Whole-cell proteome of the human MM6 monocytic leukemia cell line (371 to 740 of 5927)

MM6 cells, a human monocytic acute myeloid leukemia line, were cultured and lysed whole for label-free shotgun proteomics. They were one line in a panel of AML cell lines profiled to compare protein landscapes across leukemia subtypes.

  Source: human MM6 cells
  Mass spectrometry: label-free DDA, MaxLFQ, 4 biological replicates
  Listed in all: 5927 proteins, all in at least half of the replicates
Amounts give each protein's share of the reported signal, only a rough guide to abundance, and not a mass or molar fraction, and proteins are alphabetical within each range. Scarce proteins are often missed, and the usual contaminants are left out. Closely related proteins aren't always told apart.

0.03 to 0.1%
  ABCE1
  ABCF1
  ACADM
  ACIN1
  ACO2
  ACSL1
  ACTC1/ACTA1
  ADAR
  ADK
  AHSA1
  AIFM1
  ALDH18A1
  ALOX5AP
  ALYREF
  ANP32B
  ANXA1
  AP1B1
  AP2A1
  ARCN1
  ARHGAP1
  ARHGAP45
  ARHGEF2
  ARL8B
  ARPC3
  ARPC4
  ATAD3A
  ATP2A2
  ATP5PB
  ATP5PD
  ATP6V1A
  ATP6V1B2
  ATXN2L
  BANF1
  BASP1
  BCAP31
  BSG
  BZW1
  BZW2
  C1QBP
  CAND1
  CAPZA1
  CBX3
  CCAR2
  CES1
  CHCHD3
  CKAP5
  CLASP2
  CLTA
  CNBP
  COPB2
  CORO1A
  COX4I1
  CS
  CSDE1
  CTPS1
  CTSC
  CTSD
  CYRIB
  DBI
  DDB1
  DDT/DDTL
  DDX1
  DDX17
  DDX18
  DEK
  DIAPH1
  DLD
  DNAJC8
  DNM2
  DNMT1
  DOCK2
  DOCK8
  DPP3
  DTYMK
  DUT
  ECHS1
  EDF1
  EFHD2
  EIF2S1
  EIF2S2
  EIF2S3/EIF2S3B
  EIF3E
  EIF3F
  EIF3G
  EIF3I
  EIF3J
  EIF3L
  EIF3M
  EIF4A3
  EIF4B
  EIF4E
  EIF4G2
  EIF4H
  EIF5
  ELANE
  ELAVL1
  EPB41L2
  ERH
  ERP44
  ESYT1
  ESYT2
  FAH
  FARSB
  FBL
  FDPS
  FEN1
  FERMT3
  FKBP4
  FLT3
  FMC1/LUC7L2
  FUBP1
  FUS
  G3BP1
  G3BP2
  G6PD
  GARS1
  GLOD4
  GLRX3
  GLUD1
  GNAI2
  GNB1
  GPX1
  GRPEL1
  GSR
  H2AC11/H2AC14/H2AC12/…
  H3-3A
  HADH
  HCFC1
  HCLS1
  HEATR1
  HINT1
  HMGA1
  HMGN3
  HNRNPAB
  HNRNPH3
  HNRNPUL2
  HSD17B10
  HSD17B4
  HSP90AB2P
  IARS2
  IDH3A
  IGF2R
  IRF2BP2
  KARS1
  KIF5B
  KPNA2
  KTN1
  LAMP1
  LAMP2
  LARS1
  LASP1
  LBR
  LMAN1
  LMAN2
  LMNB2
  LPXN
  LTA4H
  MACROH2A1
  MANF
  MAP4
  MAPRE1
  MARS1
  MAT2A
  MICAL1
  MIF
  MKI67
  MNDA
  MTA2
  MTDH
  MTPN
  MYBBP1A
  MYCBP2
  MYO18A
  NACA
  NAP1L1
  NARS1
  NAT10
  NCAPD2
  NDUFS3
  NHERF1
  NNT
  NOMO2/NOMO3
  NOP56
  NPEPPS
  NSF
  NUCB2
  NUP210
  OGDH
  OPA1
  OTUB1
  PAN3
  PCMT1
  PDCD11
  PDS5A
  PGM2
  PHB2
  PNN
  PPA2
  PPM1G
  PRDX4
  PRMT1
  PRPF19
  PRPF6
  PRRC2C
  PSMA1
  PSMA3
  PSMA6
  PSMA7
  PSMB1
  PSMB2
  PSMC1
  PSMC2
  PSMC3
  PSMC4
  PSMC5
  PSMC6
  PSMD1
  PSMD11
  PSMD13
  PSMD3
  PSMD6
  PSMD7
  PSME2
  PTPN6
  PYCARD
  RAB11A
  RAB27A
  RAD23B
  RANBP1
  RANGAP1
  RARS1
  RBM14
  RPL13A
  RPL14
  RPL18A
  RPL19
  RPL27
  RPL28
  RPL29
  RPL31
  RPL32
  RPL34
  RPL35A
  RPL9
  RPS14
  RPS15
  RPS21
  RPS23
  RPS26/RPS26P11
  RPS28
  RRBP1
  RSL1D1
  RTN4
  RUVBL2
  SAE1
  SAMHD1
  SATB1
  SDHA
  SEC23B
  SEC31A
  SEPTIN2
  SEPTIN7
  SF3A1
  SH3BGRL3
  SKP1
  SLIRP
  SMARCA5
  SMARCC1
  SMC1A
  SMC2
  SMC3
  SMC4
  SMCHD1
  SNRNP70
  SNRPA
  SNRPD2
  SOD1
  SP100
  SRM
  SRP14
  SRP68
  SRP72
  SRRM2
  SRSF2
  SRSF6
  SSR4
  SSRP1
  STRAP
  STT3A
  SUMO2
  TARS1
  TBCA
  TCOF1
  TFRC
  TIMM44
  TMED10
  TMX1
  TNPO3
  TOMM70
  TOP2A
  TOR1AIP1
  TPD52L2
  TRAP1
  TSN
  TUBB6
  U2AF1
  U2AF2
  UBA2
  UBE2L3
  UBE2M
  UBE2V1
  UBR4
  UGGT1
  UPF1
  UQCRC1
  UQCRC2
  USP14
  USP7
  VAMP8
  VAPA
  VDAC1
  YWHAQ
  ZC3HAV1

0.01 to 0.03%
  ACAT2
  ADSS2
  API5
  ARHGEF1
  ARPC5
  ATL3
  BTF3
  BUB3
  CAPZA2
  CDC37
  COLGALT1
  COX5A
  CUL4A
  DBNL
  DHX30
  DLAT
  GLO1
  H3C1
  HIP1
  HNRNPUL1
  LRRFIP1
  MTCH2
  MYO1F
  NAPA
  PHGDH
  PREP
  PSMB7
  PSMB8
  RAB14
  RALY
  RBM3
  RBM39
  RCC1
  SAR1A
  SCP2
  SF3A3
  STXBP2
  SUB1
  TBRG4
  TMEM43
  TRA2B
  TXNL1
  UBE2N
  UCHL1
  UTRN
  VDAC3
  XPO5